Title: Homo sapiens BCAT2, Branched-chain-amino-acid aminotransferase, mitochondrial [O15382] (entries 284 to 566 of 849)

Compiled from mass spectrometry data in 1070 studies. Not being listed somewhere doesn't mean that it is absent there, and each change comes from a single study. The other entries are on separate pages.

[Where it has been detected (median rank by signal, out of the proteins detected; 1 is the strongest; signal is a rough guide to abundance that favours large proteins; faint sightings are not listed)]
AsPC-1 cells | rank 1800 of 5300 (2 studies, 1700 to 1800)
sperm | rank 1700 of 5000 (3 studies, 1500 to 2500)
exocrine pancreas parenchyma | rank 1200 of 2500 (1 study)
A549-ACE2 cells | rank 1800 of 5700 (3 studies, 790 to 2600)
EOL-1 cells | rank 1800 of 5900 (1 study)
A549 cells (Homo sapiens with Human adenovirus C serotype 5) | rank 1800 of 5600 (1 study)
PL45 cells | rank 1200 of 2500 (1 study)
Huh7 cells (Homo sapiens with SARS coronavirus) | rank 2000 of 6500 (1 study)
Jurkat cells | rank 2000 of 6300 (16 studies, middle half 1400 to 2200)
D283 Med cells | rank 2400 of 9600 (1 study)
1321N1 cells | rank 2600 of 11000 (1 study)
ALL-SIL cells | rank 1400 of 3300 (1 study)
iPSC-derived neurons | rank 2000 of 6800 (6 studies, 1600 to 3200)
mammary epithelial and breast cancer cell lines | rank 1600 of 4300 (1 study)
A549 cells (Homo sapiens with Severe acute respiratory syndrome coronavirus 2) | rank 1600 of 4100 (4 studies, 1200 to 1800)
colon | rank 1600 of 4300 (8 studies, middle half 1300 to 1800)
intestinal epithelial cell monolayers | rank 1800 of 5500 (1 study)
MOLT-16 cells | rank 1400 of 3400 (1 study)
OCI-Ly1 cells | rank 2200 of 7900 (1 study)
breast tumor | rank 1700 of 4600 (5 studies, 520 to 1800)
lymphoblastoid cells | rank 1500 of 3600 (2 studies, 1300 to 1700)
HT-29 cells | rank 2100 of 7100 (6 studies, 1500 to 4300)
ovarian clear cell carcinoma cells | rank 1900 of 6100 (1 study)
SK-MEL-28 cells | rank 2100 of 7000 (2 studies, 1600 to 2600)
dermal microvascular endothelial cells | rank 2100 of 6700 (2 studies, 1800 to 2300)
nasal mucosa | rank 1600 of 4000 (1 study)
BxPC-3 cells | rank 1500 of 3400 (2 studies)
THP-1 cells (Homo sapiens with Semliki Forest virus) | rank 1800 of 4900 (1 study)
A673 cells | rank 2000 of 5900 (2 studies, 1800 to 2100)
NCI-H1568 cells | rank 2100 of 7200 (1 study)
QH cells | rank 1500 of 3500 (1 study)
UM-UC-3 cells | rank 1600 of 4100 (2 studies, 1400 to 1900)
BT12 cells | rank 1200 of 2400 (1 study)
lentoid bodies | rank 2400 of 8700 (1 study)
cholangiocytes | rank 2200 of 7500 (1 study)
Caki-2 cells | rank 1500 of 3300 (1 study)
tonsil | rank 1500 of 3600 (2 studies, 1400 to 1700)
neural stem cells | rank 2400 of 8400 (2 studies, 2000 to 2700)
monocytes (Homo sapiens with Zika virus) | rank 1400 of 2800 (1 study)
293T cells (Homo sapiens with Severe acute respiratory syndrome coronavirus 2) | rank 2200 of 7600 (1 study)
SKOV3-IP1 cells | rank 2100 of 6300 (1 study)
rectal cancer | rank 1600 of 4000 (1 study)
articular chondrocytes | rank 2200 of 7200 (1 study)
synovial fibroblasts | rank 2000 of 6000 (1 study)
AC16 cells | rank 2100 of 6500 (2 studies)
transplanted colon organoids | rank 1800 of 4700 (1 study)
pericytes (Homo sapiens with Severe acute respiratory syndrome coronavirus 2) | rank 2100 of 6500 (1 study)
KG-1 cells | rank 2000 of 6000 (1 study)
bone marrow mesenchymal stromal cells | rank 1800 of 4800 (2 studies, 1400 to 2300)
iPSC-derived cortical neurons | rank 1800 of 4600 (1 study)
SW1710 cells | rank 1300 of 2500 (1 study)
hepatic progenitor cells | rank 1500 of 3400 (1 study)
B cells | rank 1800 of 4400 (2 studies, 1100 to 2400)
brain microvascular endothelial cells | rank 1800 of 4900 (5 studies, 1600 to 2100)
pericytes (Homo sapiens with Human immunodeficiency virus 1 with Severe acute respiratory syndrome coronavirus 2) | rank 2100 of 6500 (1 study)
hematopoietic stem cells | rank 1600 of 3500 (1 study)
UT-7 cells | rank 2000 of 5900 (1 study)
ECRF24 cells | rank 1500 of 3300 (1 study)
KARPAS-45 cells | rank 1600 of 3400 (1 study)
fibroblasts | rank 2200 of 6800 (5 studies, 2000 to 3100)
regulatory T cells | rank 1500 of 3100 (1 study)
kidney tubules | rank 1900 of 5000 (1 study)
midbrain organoids | rank 2100 of 6300 (1 study)
NCH82 cells | rank 1400 of 2600 (1 study)
HD-MB03 cells | rank 1800 of 4300 (2 studies, 1500 to 2000)
LPS141 cells | rank 2200 of 6600 (1 study)
MM.1S cells | rank 2100 of 5900 (7 studies, 390 to 2500)
SK-MEL-147 cells | rank 2400 of 8000 (1 study)
T-REx-293 cells | rank 2300 of 7100 (2 studies)
glioma stem cells | rank 2300 of 7000 (3 studies, 1200 to 3200)
MOLT-4 cells | rank 2000 of 5600 (2 studies, 1800 to 2300)
K562 cells | rank 2100 of 6200 (20 studies, middle half 1700 to 2600)
astrocytes (Homo sapiens with Severe acute respiratory syndrome coronavirus 2) | rank 2000 of 5600 (1 study)
peripheral blood mononuclear cells | rank 2100 of 5900 (5 studies, 930 to 2500)
skeletal muscle fibers | rank 1400 of 2400 (4 studies, 710 to 1500)
HPNE cells | rank 1900 of 4900 (1 study)
conventional CD4+ T cells | rank 1500 of 3000 (1 study)
SIG-M5 cells | rank 2100 of 5800 (1 study)
KBM-7 cells | rank 2400 of 7500 (1 study)
neuroepithelial stem cells | rank 1600 of 3200 (1 study)
cancer-associated fibroblasts | rank 2300 of 6700 (2 studies, 2000 to 2500)
PSN1 cells | rank 2600 of 8900 (1 study)
HBEC3-KT cells | rank 1900 of 4600 (1 study)
293T cells | rank 2000 of 5400 (2 studies, 1900 to 2100)
MDA-MB-231 cells | rank 1900 of 4900 (30 studies, middle half 1500 to 2300)
LS174T cells | rank 1900 of 4700 (2 studies, 1200 to 2600)
U251 cells | rank 2300 of 6600 (2 studies, 1400 to 3200)
Mono-Mac-6 cells | rank 2200 of 6000 (1 study)
nasal epithelium ALI culture (Homo sapiens with Severe acute respiratory syndrome coronavirus 2) | rank 1800 of 4300 (1 study)
nasal epithelium ALI culture | rank 1800 of 4300 (1 study)
bronchial epithelial cells | rank 2100 of 5500 (1 study)
OCI-AML2 cells | rank 2000 of 5200 (2 studies, 1400 to 2700)
lung microvascular endothelial cells | rank 1900 of 4600 (1 study)
mature monocyte-derived dendritic cells | rank 1700 of 3800 (1 study)
astrocytes (Homo sapiens with Human immunodeficiency virus 1 with Severe acute respiratory syndrome coronavirus 2) | rank 2100 of 5600 (1 study)
lung | rank 1600 of 3400 (9 studies, middle half 920 to 1700)
PEER cells | rank 1600 of 3400 (1 study)
3D bone model | rank 1600 of 3300 (1 study)
BLM cells | rank 2500 of 7700 (1 study)
cardiac microtissue | rank 1600 of 3300 (1 study)
monocytes | rank 1500 of 2800 (3 studies, 1300 to 2300)
Huh7 cells | rank 2400 of 7300 (10 studies, middle half 1600 to 2600)
cerebellum | rank 1600 of 3300 (2 studies, 1300 to 2000)
T cells | rank 1800 of 3700 (7 studies, 1300 to 2600)
monocyte-derived macrophages | rank 2000 of 5000 (8 studies, middle half 1500 to 2400)
T47D cells | rank 1900 of 4300 (8 studies, middle half 1400 to 2400)
GSC456 glioblastoma stem cells | rank 2400 of 7000 (1 study)
anus | rank 1500 of 2600 (1 study)
1411H cells | rank 1300 of 2100 (1 study)
HMEC-1 cells | rank 1700 of 3300 (1 study)
CuFi-5 cells | rank 1800 of 3700 (1 study)
HEK293 Flp-In cells | rank 2700 of 8400 (1 study)
NCI-H838 cells | rank 1600 of 3100 (1 study)
ES-2 cells | rank 2000 of 4800 (1 study)
epidermal keratinocytes | rank 1700 of 3400 (2 studies, 1600 to 1800)
colon organoids | rank 2200 of 5400 (2 studies, 2100 to 2200)
kidney organoids | rank 1800 of 3800 (2 studies, 1400 to 2300)
SeAx cells | rank 1700 of 3500 (1 study)
meningioma | rank 1400 of 2100 (1 study)
thyroid gland | rank 1900 of 4100 (2 studies)
astrocytes | rank 2000 of 4800 (2 studies, 1500 to 2500)
HPAC cells | rank 1900 of 4300 (2 studies, 1600 to 2300)
Expi293F cells | rank 1700 of 3400 (1 study)
DKFZ-BT66 cells | rank 2200 of 5700 (1 study)
jejunal mucosa | rank 2400 of 6400 (1 study)
HEK293T cells | rank 2200 of 5700 (35 studies, middle half 1700 to 2700)
U2OS cells | rank 2400 of 6700 (12 studies, middle half 2100 to 3000)
CaOV3 cells | rank 2100 of 5000 (1 study)
SNU-423 cells | rank 2400 of 6600 (1 study)
Huh7 cells (Homo sapiens with Severe acute respiratory syndrome coronavirus 2) | rank 2600 of 7600 (1 study)
granulosa cells | rank 1900 of 4000 (4 studies, 1600 to 2300)
pancreatic cancer cell lines | rank 1800 of 3500 (1 study)
RPTEC/TERT1 cells | rank 1700 of 3300 (2 studies, 1600 to 1900)
bone marrow plasma cells | rank 2100 of 4900 (2 studies, 1100 to 3100)
P12-ICHIKAWA cells | rank 1700 of 3300 (1 study)
HLE-B3 cells | rank 2000 of 4600 (1 study)
fibroblasts (Homo sapiens with Murine respirovirus) | rank 2600 of 7300 (1 study)
Panc 10.05 cells | rank 2200 of 5500 (1 study)
HEL92.1.7 cells | rank 2300 of 5800 (1 study)
tumor pericytes | rank 2200 of 5600 (1 study)
melanoma | rank 2600 of 7300 (3 studies, 2100 to 3800)
SK-N-SH cells | rank 1700 of 3300 (1 study)
monocyte-derived mature dendritic cells | rank 1900 of 3900 (1 study)
PL-21 cells | rank 2300 of 5700 (1 study)
pancreatic stellate cells | rank 2000 of 4200 (1 study)
SK-N-BE(2)-C cells | rank 2100 of 4700 (1 study)
iPSC-derived myoblasts | rank 2300 of 5700 (1 study)
MM6 cells | rank 2400 of 5900 (1 study)
macrophages | rank 1800 of 3600 (2 studies, 1400 to 2300)
HCT116 cells | rank 2300 of 5600 (30 studies, middle half 1800 to 2500)
GP2d cells | rank 2400 of 6200 (1 study)
KGN cells | rank 2100 of 4600 (2 studies, 1600 to 2500)
monocyte-derived dendritic cells | rank 1400 of 2100 (1 study)
induced neurons | rank 2500 of 6700 (4 studies, 1400 to 3000)
N/TERT keratinocytes | rank 2100 of 4700 (1 study)
SW1990 cells | rank 2600 of 7000 (1 study)
CFPAC-1 cells | rank 1500 of 2300 (1 study)
H1792 cells | rank 1700 of 2900 (1 study)
Caki-1 cells | rank 1800 of 3400 (1 study)
thymus | rank 1700 of 3100 (1 study)
H4 neuroglioma cells | rank 1800 of 3500 (1 study)
A549 cells (Homo sapiens with Simian adenovirus Y25 with Severe acute respiratory syndrome coronavirus 2) | rank 2500 of 6400 (1 study)
OCI-AML3 cells | rank 2100 of 4300 (3 studies, 2000 to 2100)
ML-2 cells | rank 2400 of 5800 (1 study)
cancer cell lines | rank 2600 of 6900 (2 studies, 2100 to 3200)
pancreatic ductal adenocarcinoma xenograft (Homo sapiens with Mus musculus) | rank 1700 of 2800 (1 study)
SUP-T1 cells | rank 1600 of 2700 (2 studies, 1400 to 1800)
HFFF2 cells | rank 2600 of 6700 (1 study)
induced regulatory T cells | rank 1900 of 3500 (1 study)
bronchial epithelial cells (Homo sapiens with Severe acute respiratory syndrome coronavirus 2) | rank 2300 of 5400 (1 study)
diffuse intrinsic pontine glioma cells | rank 1600 of 2600 (1 study)
cardiac fibroblasts | rank 1800 of 3200 (2 studies, 1600 to 2000)
endometrium | rank 2000 of 4000 (1 study)
HT-1080 cells | rank 2200 of 5000 (5 studies, 1400 to 2500)
hepatocyte spheroids | rank 1900 of 3700 (1 study)
OCI-AML5 cells | rank 2400 of 5900 (1 study)
HEL cells | rank 2400 of 5500 (1 study)
mature monocyte-derived dendritic cells (Homo sapiens with human herpesvirus 2) | rank 2000 of 3800 (1 study)
intermediate monocytes | rank 2000 of 4100 (1 study)
NCI-H1975 cells | rank 2800 of 7900 (1 study)
bronchial epithelial cells (Homo sapiens with Severe acute respiratory syndrome-related coronavirus) | rank 2300 of 5400 (1 study)
SW480 and SW620 cells | rank 1900 of 3700 (1 study)
meibomian gland carcinoma cells | rank 2000 of 3800 (1 study)
NCI-H2030 cells | rank 2400 of 5600 (2 studies, 2400 to 2500)
CD8+ T cells | rank 1600 of 2500 (2 studies, 1300 to 1900)
podocytes | rank 1700 of 2900 (1 study)
ascending colon | rank 1500 of 2300 (1 study)
HUVEC-CS cells | rank 2500 of 5900 (1 study)
THP-1 macrophages | rank 2400 of 5500 (5 studies, 1600 to 3300)
DAOY cells | rank 2500 of 5900 (2 studies, 2100 to 2900)
HaCaT cells | rank 3100 of 9000 (2 studies, 2700 to 3500)
A375 cells | rank 2500 of 5900 (12 studies, middle half 1800 to 3000)
skin fibroblasts | rank 2200 of 4400 (5 studies, 1500 to 4000)
BT-549 cells | rank 2500 of 5900 (4 studies, 1400 to 3500)
KYSE-270 cells | rank 3000 of 8300 (1 study)
CD3+ T cells | rank 1800 of 3100 (1 study)
pancreatic duct-like organoids | rank 2400 of 5200 (2 studies, 1600 to 3100)
THP-1 macrophages (Homo sapiens with Vaccinia virus) | rank 2800 of 7200 (1 study)
CD34+ hematopoietic stem/progenitor cells | rank 2700 of 7000 (1 study)
mature monocyte-derived dendritic cells (Homo sapiens with human herpesvirus 1) | rank 2000 of 3800 (1 study)
monocyte-derived mature dendritic cells (Homo sapiens with Human alphaherpesvirus 2) | rank 2100 of 3900 (1 study)
HSB-2 cells | rank 1900 of 3300 (1 study)
K029A cells | rank 2700 of 6600 (1 study)
SCC13 cells | rank 2200 of 4400 (1 study)
activated CD4+ T cells | rank 1900 of 3400 (1 study)
VM-Cub-1 cells | rank 1600 of 2400 (1 study)
stem cell-derived cerebral organoids | rank 2500 of 5600 (1 study)
THP-1 cells | rank 2600 of 6000 (11 studies, middle half 2200 to 3000)
monocyte-derived mature dendritic cells (Homo sapiens with Human alphaherpesvirus 1) | rank 2100 of 3900 (1 study)
SCC-25 cells | rank 1900 of 3300 (1 study)
keratinocytes | rank 2100 of 3900 (4 studies, 2000 to 2800)
hippocampal graft (Homo sapiens with Mus musculus) | rank 2900 of 7600 (1 study)
skeletal muscle myotubes | rank 2000 of 3400 (2 studies, 1700 to 2300)
CCRF-CEM cells | rank 2000 of 3600 (1 study)
SiHa cells (Homo sapiens with Human papillomavirus type 16) | rank 2100 of 3900 (1 study)
WI-38 cells | rank 1700 of 2500 (1 study)
pleura | rank 2500 of 5500 (1 study)
aortic smooth muscle cells | rank 2400 of 5300 (1 study)
MRC-5 cells | rank 2600 of 5900 (1 study)
pancreatic tumor epithelium | rank 1900 of 3200 (1 study)
NB1 cells | rank 3100 of 8300 (2 studies, 2900 to 3300)
SK-N-SH cells (Homo sapiens with West Nile virus) | rank 1900 of 3200 (1 study)
HMC3 cells | rank 3000 of 8100 (2 studies, 2700 to 3400)
OKF6/TERT1 cells | rank 2200 of 4100 (1 study)
Burkitt lymphoma tumor | rank 2400 of 4900 (1 study)
HK-2 cells | rank 2300 of 4600 (2 studies, 2200 to 2400)
Panc-1 cells | rank 2700 of 6200 (4 studies, 2000 to 3600)
hESC-derived organoids | rank 2900 of 7200 (1 study)
colon submucosa/wall | rank 1900 of 3000 (1 study)
NB4 cells | rank 2600 of 6000 (1 study)
H226 cells | rank 1900 of 3100 (1 study)
SCaBER cells | rank 2500 of 5400 (1 study)
osteoblasts | rank 2900 of 7100 (1 study)
SU.86.86 cells | rank 3100 of 7900 (1 study)
bone marrow mesenchymal stem cells | rank 2600 of 5500 (2 studies, 2500 to 2700)
ACHN cells | rank 2000 of 3400 (1 study)
mitral valve | rank 1900 of 3000 (1 study)
MCF7-TR cells | rank 2000 of 3100 (1 study)
hTERT RPE-1 cells | rank 2600 of 5500 (2 studies, 2500 to 2700)
glioblastoma cells | rank 2900 of 6800 (4 studies, 1600 to 4000)
SW1463 cells | rank 3300 of 8600 (1 study)
differentiated neural progenitor cells | rank 2700 of 5900 (1 study)
OVCAR-8 cells | rank 2800 of 6300 (2 studies, 2400 to 3200)
pancreatic neuroendocrine neoplasm | rank 2900 of 7000 (1 study)
blood platelets | rank 2300 of 4100 (1 study)
iPS cells | rank 3000 of 7100 (2 studies)
QBI-293 cells | rank 2900 of 7000 (1 study)
MRC-5 cells (Homo sapiens with Simian adenovirus Y25 with Severe acute respiratory syndrome coronavirus 2) | rank 2700 of 5900 (1 study)
SK-N-SH cells (Homo sapiens with Japanese encephalitis virus) | rank 2000 of 3200 (1 study)
HCC1937 cells | rank 2300 of 4100 (1 study)
luminal progenitor cells | rank 2700 of 5800 (1 study)
COR-L24 cells | rank 3300 of 8500 (1 study)
microglia | rank 3000 of 7200 (1 study)
myotubes | rank 2200 of 3700 (2 studies, 1700 to 2700)
MFM223 and MDA-MB-231 cells | rank 3000 of 6900 (1 study)
HEK293T cells (Homo sapiens with Severe acute respiratory syndrome coronavirus 2) | rank 2600 of 5200 (1 study)
T24 cells | rank 3100 of 7700 (2 studies, 2400 to 3900)
giant cell tumor of bone cells | rank 3000 of 7000 (1 study)
SH-SY5Y cells | rank 3100 of 7500 (10 studies, middle half 2300 to 3400)
Huh-7 Lunet cells | rank 1900 of 2700 (1 study)
stratum corneum | rank 2200 of 3500 (1 study)
skin-derived mast cells | rank 2300 of 4100 (1 study)
LOUCY cells | rank 2200 of 3600 (1 study)
HFFF2 cells (Homo sapiens with Human betaherpesvirus 5) | rank 3000 of 6800 (1 study)
Ewing sarcoma xenograft tumors (Homo sapiens with Mus musculus) | rank 2700 of 5600 (1 study)
HFF-1 cells | rank 3100 of 7200 (2 studies, 3100 to 3200)
differentiated neurons | rank 2100 of 3200 (1 study)
jejunal enterocytes | rank 2900 of 6200 (1 study)
embryoid bodies | rank 3600 of 9500 (1 study)
KMS-34 cells | rank 2500 of 4700 (1 study)
A375R cells | rank 2800 of 5600 (1 study)
teratoma | rank 2200 of 3400 (1 study)
dental pulp stem cells | rank 2500 of 4400 (1 study)
femoral artery | rank 2300 of 3600 (1 study)
neutrophils | rank 2000 of 2900 (1 study)
Huh7 xenograft tumor (Homo sapiens with Mus musculus) | rank 2500 of 4400 (1 study)
DKFZ-BT40 cells | rank 2800 of 5600 (1 study)
SK-MEL-2 cells | rank 3100 of 6600 (1 study)
colorectal adenoma | rank 2700 of 5200 (2 studies, 2700 to 2800)
AC16 cells (Homo sapiens with Severe acute respiratory syndrome coronavirus 2) | rank 2500 of 4400 (1 study)
osteosarcoma cells | rank 3200 of 7100 (1 study)
pelvis | rank 2800 of 5400 (1 study)
pheochromocytoma cells | rank 2300 of 3600 (1 study)